Sus scrofa NP_001090965.1 cystatin-B

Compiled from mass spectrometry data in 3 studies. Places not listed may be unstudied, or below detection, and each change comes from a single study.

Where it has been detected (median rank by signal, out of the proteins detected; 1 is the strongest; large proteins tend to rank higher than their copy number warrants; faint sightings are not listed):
muscle satellite cells: #580 of 2700 (1 study)
skeletal muscle: #540 of 1800 (2 studies, 410 to 680)
heart: #590 of 1300 (2 studies, 490 to 690)

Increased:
skeletal muscle of domestic pigs | DMD exon 52 deletion vs wild type, younger than 1 week | 2.4-fold (n=4)